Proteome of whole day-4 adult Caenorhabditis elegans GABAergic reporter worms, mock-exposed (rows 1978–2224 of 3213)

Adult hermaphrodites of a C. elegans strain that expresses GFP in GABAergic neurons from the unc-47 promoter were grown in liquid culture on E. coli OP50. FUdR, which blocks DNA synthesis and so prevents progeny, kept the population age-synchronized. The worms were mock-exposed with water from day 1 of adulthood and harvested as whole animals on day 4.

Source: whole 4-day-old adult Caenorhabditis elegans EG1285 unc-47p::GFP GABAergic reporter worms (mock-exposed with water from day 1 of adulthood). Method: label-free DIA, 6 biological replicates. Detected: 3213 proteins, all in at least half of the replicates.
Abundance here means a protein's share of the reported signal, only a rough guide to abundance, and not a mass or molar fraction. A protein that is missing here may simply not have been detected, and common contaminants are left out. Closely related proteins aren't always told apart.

rank,symbol,name,abundance (ppm),detected_in
1978,mrps-15,Small ribosomal subunit protein uS15m,47,6/6
1979,F53E2.2,"Actin-depolymerizing factor 1, isoforms a/b",47,6/6
1980,inx-3,Innexin-3,47,6/6
1981,plrg-1,WD_REPEATS_REGION domain-containing protein,47,6/6
1982,trcs-2,TRansport of membrane to Cell Surface,47,6/6
1983,sar-1,Small COPII coat GTPase SAR1,47,6/6
1984,cbl-1,cystathionine gamma-lyase,47,6/6
1985,cest-33,Esterase cest-33,47,6/6
1986,CELE_F27C1.6,Small-subunit processome,46,6/6
1987,cyn-12,Peptidyl-prolyl cis-trans isomerase,46,6/6
1988,smz-1,Sperm Meiosis PDZ domain containing proteins,46,6/6
1989,elpc-3,Elongator complex protein 3,46,6/6
1990,arx-2,Actin-related protein 2,46,6/6
1991,dnj-9,J domain-containing protein,46,6/6
1992,chp-1,Cysteine and histidine-rich domain-containing protein 1,46,6/6
1993,nsph-4.2,Nematode Specific Peptide family,46,6/6
1994,elpc-1,Elongator complex protein 1,46,6/6
1995,CELE_R186.3,Signal recognition particle receptor subunit beta,46,6/6
1996,hxk-2,Phosphotransferase,46,6/6
1997,mrps-31,Small ribosomal subunit protein mS31,46,6/6
1998,mrpl-22,"39S ribosomal protein L22, mitochondrial",46,6/6
1999,dis-3,Probable exosome complex exonuclease RRP44,46,6/6
2000,CELE_R12E2.13,MIR domain-containing protein,46,6/6
2001,CELE_F14H3.6,Non-structural maintenance of chromosomes element 4,46,6/6
2002,ncx-1,Na/Ca eXchangers,46,6/6
2003,suf-1,Suf domain-containing protein,46,6/6
2004,arx-5,Probable actin-related protein 2/3 complex subunit 3,46,6/6
2005,osm-11,Notch ligand osm-11,46,6/6
2006,C29F7.2,CHK domain-containing protein,46,6/6
2007,cpr-4,Cathepsin B-like cysteine proteinase 4,46,5/6
2008,par-6,Partitioning defective protein 6,46,6/6
2009,scpl-4,Mitochondrial import inner membrane translocase subunit TIM50,46,6/6
2010,CELE_K07C5.2,Aldo_ket_red domain-containing protein,46,6/6
2011,ncx-2,Na_Ca_ex domain-containing protein,45,6/6
2012,ppw-2,Piwi-like protein,45,6/6
2013,tag-273,LIM zinc-binding domain-containing protein,45,6/6
2014,lam-3,Laminin subunit alpha lam-3,45,6/6
2015,mrpl-14,60S ribosomal protein L23,45,6/6
2016,wdr-12,Ribosome biogenesis protein WDR12 homolog,45,6/6
2017,CELE_F58A6.1,"Delta(3,5)-Delta(2,4)-dienoyl-CoA isomerase, mitochondrial",45,6/6
2018,mog-2,Probable U2 small nuclear ribonucleoprotein A',45,6/6
2019,nduf-6,"Probable NADH dehydrogenase [ubiquinone] iron-sulfur protein 6, mitochondrial",45,6/6
2020,mel-11,PRKG1_interact domain-containing protein,45,6/6
2021,tag-72,mRNA cap guanine-N(7) methyltransferase,45,6/6
2022,alh-5,Aldehyde dehydrogenase,45,6/6
2023,rsu-1,Ras SUppressor homolog,45,6/6
2024,cest-13,Carboxylic ester hydrolase,45,6/6
2025,Y92H12BL.1,Threonylcarbamoyladenosine tRNA methylthiotransferase,45,6/6
2026,CELE_Y116A8C.27,ATP synthase mitochondrial F1 complex assembly factor 2,45,6/6
2027,CELE_F54C9.9,Protein KRI1 homolog,45,6/6
2028,CELE_W03F8.4,EKC/KEOPS complex subunit TPRKB,45,6/6
2029,F10C2.4,DNA polymerase delta catalytic subunit,45,6/6
2030,ddo-1,D-aspartate oxidase 1,44,6/6
2031,W03F9.1,Zinc finger protein ZPR1 homolog,44,6/6
2032,C10C5.4,N-acyl-aliphatic-L-amino acid amidohydrolase,44,6/6
2033,CELE_Y53F4B.18,Amidase domain-containing protein,44,6/6
2034,haf-3,HAlF transporter (PGP related),44,6/6
2035,lsm-8,U6 snRNA-associated Sm-like protein LSm8,44,6/6
2036,tnt-4,TropoNin T,44,6/6
2037,hpo-31,"CCA tRNA nucleotidyltransferase 1, mitochondrial",44,6/6
2038,cuc-1,Copper chaperone,44,4/6
2039,txbp-3,Tax1-binding protein 3 homolog,44,6/6
2040,aagr-4,Gal_mutarotas_2 domain-containing protein,44,6/6
2041,prg-1,Piwi-like protein,44,6/6
2042,henn-1,Small RNA 2'-O-methyltransferase,44,5/6
2043,CELE_F30F8.9,LETM1 domain-containing protein,44,6/6
2044,glh-2,ATP-dependent RNA helicase glh-2,44,6/6
2045,CELE_F56C9.6,LsmAD domain-containing protein,44,6/6
2046,ostd-1,Dolichyl-diphosphooligosaccharide--protein glycosyltransferase subunit 2,44,6/6
2047,rme-8,Endocytosis protein RME-8,44,6/6
2048,arx-3,Actin-related protein 2/3 complex subunit,44,6/6
2049,CELE_F49C12.7,CHK domain-containing protein,44,6/6
2050,acds-10,"ACaD (ACAD, acyl-CoA Dehydrogenase) Sequence homolog",44,6/6
2051,F44G4.1,Brix domain-containing protein F44G4.1,44,6/6
2052,unc-18,Acetylcholine regulator unc-18,44,6/6
2053,C10C5.3,N-acyl-aliphatic-L-amino acid amidohydrolase,44,6/6
2054,rnst-2,Ribonuclease T2 protein rnst-2,44,6/6
2055,wwp-1,E3 ubiquitin-protein ligase wwp-1,43,6/6
2056,CELE_F57H12.6,DUF148 domain-containing protein,43,6/6
2057,CELE_F56A11.5,MOSC domain-containing protein,43,5/6
2058,hda-3,Histone deacetylase,43,6/6
2059,CELE_ZC434.9,ShKT domain-containing protein,43,6/6
2060,glh-4,ATP-dependent RNA helicase glh-4,43,6/6
2061,klo-1,KLOtho (Mammalian aging-associated protein) homolog,43,6/6
2062,CELE_F56A8.3,"Leucine-rich repeat domain, L domain-like",43,6/6
2063,CELE_Y105C5B.5,DUF4440 domain-containing protein,43,6/6
2064,hpo-29,"N-alpha-acetyltransferase 16, NatA auxiliary subunit",43,6/6
2065,rbm-22,Pre-mRNA-splicing factor RBM22,43,6/6
2066,CELE_F17E9.4,Transthyretin-like family protein,43,6/6
2067,clec-72,C-type lectin domain-containing protein,43,6/6
2068,rpb-3,RPOLD domain-containing protein,43,6/6
2069,hil-4,Histone H1.4,43,6/6
2070,CELE_M05D6.2,T-complex protein 11-like protein 1,43,6/6
2071,C03A3.2,Transmembrane protein 104 homolog,43,6/6
2072,ddb-1,DNA damage-binding protein 1,42,6/6
2073,hlh-30,Helix-loop-helix protein 30,42,6/6
2074,evl-14,Cnd1 domain-containing protein,42,6/6
2075,CELE_ZK430.7,DDB1- and CUL4-associated factor 13,42,6/6
2076,C34B2.8,NADH dehydrogenase [ubiquinone] 1 alpha subcomplex subunit 13,42,6/6
2077,CELE_T22C1.6,Transport and Golgi organization protein 1 homolog,42,6/6
2078,cdc-48.2,Transitional endoplasmic reticulum ATPase homolog 2,42,6/6
2079,fbxc-52,F-box C protein,42,6/6
2080,vms-1,tRNA endonuclease vms-1,42,6/6
2081,CELE_Y54H5A.2,Protein HGH1 homolog,42,6/6
2082,CELE_Y48B6A.13,Diphosphomevalonate decarboxylase,42,6/6
2083,CELE_T12G3.4,Adipocyte plasma membrane-associated protein,42,6/6
2084,acin-1,ACINus (Mammalian Apoptotic Chromatin condensation Inducer in the Nucleus) homolog,42,6/6
2085,CELE_ZK550.3,Peptidase_M3 domain-containing protein,42,6/6
2086,rps-27A,Ubiquitin-like protein 1-ribosomal protein eS31 fusion protein,42,4/6
2087,B0035.15,Uncharacterized protein B0035.15,42,6/6
2088,catp-3,Cation_ATPase_N domain-containing protein,42,6/6
2089,CELE_Y105C5A.8,DUF19 domain-containing protein,42,4/6
2090,CELE_T21B10.3,THO complex subunit 2,42,6/6
2091,cgr-1,CRAL/TRIO and GOLD domain suppressor of activated Ras,41,6/6
2092,CELE_JC8.2,WD_REPEATS_REGION domain-containing protein,41,6/6
2093,exo-3,DNA-(apurinic or apyrimidinic site) endonuclease,41,6/6
2094,prmt-7,Protein arginine N-methyltransferase 7,41,6/6
2095,ttr-35,TransThyretin-Related family domain,41,6/6
2096,CELE_Y48G10A.1,S-formylglutathione hydrolase,41,6/6
2097,ant-1.3,ADP/ATP translocase,41,6/6
2098,cpf-2,RRM domain-containing protein,41,6/6
2099,CELE_Y37E11B.5,tRNA-dihydrouridine(47) synthase,41,6/6
2100,prp-31,U4/U6 small nuclear ribonucleoprotein Prp31,41,6/6
2101,spr-2,Suppressor of presenilin-2,41,6/6
2102,CELE_F21H7.5,Major sperm protein,41,6/6
2103,fars-2,phenylalanine--tRNA ligase,41,6/6
2104,wapl-1,Wings apart-like protein homolog 1,41,6/6
2105,CELE_K10C3.5,Tr-type G domain-containing protein,41,6/6
2106,cyb-3,G2/mitotic-specific cyclin-B3,41,6/6
2107,trm-2a,tRNA (uracil(54)-C(5))-methyltransferase,41,6/6
2108,fzo-1,Transmembrane GTPase fzo-1,41,6/6
2109,lntl-1,LIN-24 (Twenty-four) Like,41,6/6
2110,CELE_Y14H12B.1,DUF659 domain-containing protein,41,6/6
2111,C46C2.5,Secreted protein,41,6/6
2112,gck-1,Germinal center kinase 1,40,6/6
2113,mdf-1,MAD (Yeast Mitosis arrest DeFicient) related,40,6/6
2114,C04C11.1,SCP domain-containing protein,40,6/6
2115,mel-28,Protein mel-28,40,6/6
2116,hrpf-2,RRM domain-containing protein,40,6/6
2117,C49C3.4,EGF-like domain-containing protein,40,6/6
2118,CELE_T16G1.9,Ankyrin_rpt-contain_dom domain-containing protein,40,6/6
2119,ppk-2,PIPK domain-containing protein,40,6/6
2120,pcp-4,Prolyl Carboxy Peptidase like,40,6/6
2121,nono-1,"NONO (Conserved nuclear protein, aka PSF) homolog",40,6/6
2122,mdt-8,Mediator of RNA polymerase II transcription subunit 8,40,6/6
2123,kmo-1,Kynurenine 3-monooxygenase,40,6/6
2124,wbp-11,WW domain-binding protein wbp-11,40,6/6
2125,lys-8,LYSozyme,40,6/6
2126,CELE_F54F7.3,DUF19 domain-containing protein,40,6/6
2127,CELE_T12D8.10,BolA family protein,40,6/6
2128,npp-22,Nucleoporin ndc-1,40,6/6
2129,cwc-15,Spliceosome-associated protein CWC15 homolog,40,6/6
2130,CELE_W02D7.4,N-acetyltransferase domain-containing protein,40,6/6
2131,dnj-11,DnaJ homolog subfamily C member 2,40,6/6
2132,cku-70,ATP-dependent DNA helicase 2 subunit 1,40,6/6
2133,endu-1,Endoribonuclease endu-1,40,6/6
2134,acdh-8,Acyl CoA DeHydrogenase,40,6/6
2135,ZK643.5,Uncharacterized protein ZK643.5,39,6/6
2136,mrg-1,Mortality factor related protein 1,39,6/6
2137,twk-18,TWiK family of potassium channels protein 18,39,5/6
2138,ddx-15,Pre-mRNA-splicing factor ATP-dependent RNA helicase ddx-15,39,6/6
2139,C44B7.5,Uncharacterized protein C44B7.5,39,6/6
2140,ekl-1,Tudor domain-containing protein,39,6/6
2141,clpf-1,Protein clpf-1,39,6/6
2142,cbd-1,Chitin-binding domain protein cbd-1,39,6/6
2143,T09B9.4,Uncharacterized protein T09B9.4,39,6/6
2144,atgp-2,Aamy domain-containing protein,39,6/6
2145,CELE_T13H5.8,Cleft lip and palate transmembrane protein 1-like protein,39,6/6
2146,C44E4.5,NudC domain-containing protein 1,39,5/6
2147,ints-3,SOSS complex subunit A homolog,39,6/6
2148,mog-1,Probable pre-mRNA-splicing factor ATP-dependent RNA helicase mog-1,39,6/6
2149,ttr-8,TransThyretin-Related family domain,39,6/6
2150,CELE_W04C9.4,Uncharacterized protein,39,6/6
2151,fbxa-72,FTH domain-containing protein,39,6/6
2152,tlk-1,Serine/threonine-protein kinase tousled-like 1,39,6/6
2153,hmg-11,HMG,39,6/6
2154,col-106,Col_cuticle_N domain-containing protein,39,6/6
2155,T16G12.1,Putative aminopeptidase-2,39,6/6
2156,ubr-5,UBR E3 ubiquitin ligase homolog,39,6/6
2157,CELE_K08F4.3,Translocon-associated protein subunit beta,38,6/6
2158,ckb-4,Choline Kinase B,38,6/6
2159,CELE_Y71H2AM.4,NADH dehydrogenase [ubiquinone] 1 subunit C2,38,6/6
2160,moma-1,MICOS complex subunit MIC27,38,6/6
2161,sur-6,Serine/threonine-protein phosphatase 2A regulatory subunit sur-6,38,6/6
2162,mek-1,Dual specificity mitogen-activated protein kinase kinase mek-1,38,6/6
2163,algn-5,dolichyl-phosphate beta-glucosyltransferase,38,6/6
2164,calu-1,CALUmenin (Calcium-binding protein) homolog,38,6/6
2165,pptr-2,Serine/threonine protein phosphatase 2A regulatory subunit,38,6/6
2166,ugt-23,UDP-glucuronosyltransferase,38,6/6
2167,Y53F4B.39,Beta-lactamase-like protein 2 homolog,38,6/6
2168,CELE_F49D11.10,WD_REPEATS_REGION domain-containing protein,38,6/6
2169,hcp-2,HoloCentric chromosome binding Protein,38,6/6
2170,tyr-4,TYRosinase,38,6/6
2171,metl-1,tRNA (guanine-N(7)-)-methyltransferase,38,6/6
2172,sel-1,S5 DRBM domain-containing protein,38,6/6
2173,ttr-30,TransThyretin-Related family domain,37,6/6
2174,him-10,Kinetochore protein Nuf2 homolog,37,6/6
2175,mex-5,Zinc finger protein mex-5,37,6/6
2176,cgp-1,GTP-binding protein cgp-1,37,6/6
2177,scm-1,Secretory carrier-associated membrane protein,37,6/6
2178,CELE_F53F8.5,SAM domain-containing protein,37,6/6
2179,CELE_F21C10.9,N-acetyltransferase domain-containing protein,37,6/6
2180,unc-45,UNC-45,37,6/6
2181,mrpl-21,"Mitochondrial Ribosomal Protein, Large",37,6/6
2182,syx-7,t-SNARE coiled-coil homology domain-containing protein,37,6/6
2183,spl-1,Sphingosine-1-phosphate lyase,37,6/6
2184,rpc-2,DNA-directed RNA polymerase subunit beta,37,6/6
2185,nbet-1,BET1 homolog,37,6/6
2186,pfkb-1.2,"6-phosphofructo-2-kinase/fructose-2,6-bisphosphatase",37,6/6
2187,mrpl-37,"Mitochondrial Ribosomal Protein, Large",37,6/6
2188,CELE_ZK858.6,Transmembrane 9 superfamily member,37,6/6
2189,B0495.5,Uncharacterized protein B0495.5,37,6/6
2190,npp-4,Nuclear Pore complex Protein,37,6/6
2191,saps-1,Serine/threonine-protein phosphatase 6 regulatory subunit,37,6/6
2192,syf-3,SYF pre-mRNA splicing factor homolog,37,6/6
2193,cah-5,Putative carbonic anhydrase 5,37,6/6
2194,szy-2,Suppressor of ZYg-1,37,6/6
2195,pkc-2,Protein kinase C-like 2,37,6/6
2196,ZC262.2,Uncharacterized protein ZC262.2,37,6/6
2197,pfas-1,Probable phosphoribosylformylglycinamidine synthase,36,6/6
2198,haf-6,HAlF transporter (PGP related),36,6/6
2199,CELE_M01B12.4,MAP7 domain-containing protein 2,36,6/6
2200,hsp-16.2,Heat shock protein hsp-16.2,36,6/6
2201,CELE_Y54E2A.4,SEC63 domain-containing protein,36,6/6
2202,rpb-8,"Probable DNA-directed RNA polymerases I, II, and III subunit RPABC3",36,6/6
2203,nol-16,Nucleolar protein 16,36,6/6
2204,pes-7,Patterned Expression Site,36,6/6
2205,F23B12.7,Uncharacterized protein F23B12.7,36,6/6
2206,cdl-1,Histone RNA hairpin-binding protein,36,6/6
2207,eak-7,TLDc domain-containing protein,36,6/6
2208,vps-25,Vacuolar protein-sorting-associated protein 25,36,6/6
2209,bbln-1,Bublin coiled-coil protein,36,5/6
2210,dhs-22,"DeHydrogenases, Short chain",36,6/6
2211,CELE_F56C9.10,BCAS3 domain-containing protein,36,6/6
2212,wrk-1,Wrapper/Rega-1/Klingon homolog,36,6/6
2213,cas-2,C-CAP/cofactor C-like domain-containing protein,36,6/6
2214,rrp-1,Ribosomal RNA processing protein 1 homolog,36,6/6
2215,dhs-30,Rhodanese domain-containing protein,36,6/6
2216,png-1,Peptide-N(4)-(N-acetyl-beta-glucosaminyl)asparagine amidase,35,6/6
2217,mix-1,Mitotic chromosome and X-chromosome-associated protein mix-1,35,6/6
2218,CELE_Y48C3A.14,DNA topoisomerase,35,6/6
2219,acs-19,Acetyl-coenzyme A synthetase,35,6/6
2220,cpna-2,Copine family protein 2,35,6/6
2221,pfs-2,pre-mRNA 3' end processing protein pfs-2,35,6/6
2222,trip-4,ASC-1,35,6/6
2223,prp-3,Yeast PRP (Splicing factor) related,35,6/6
2224,3E324,WD repeat-containing protein 55,35,6/6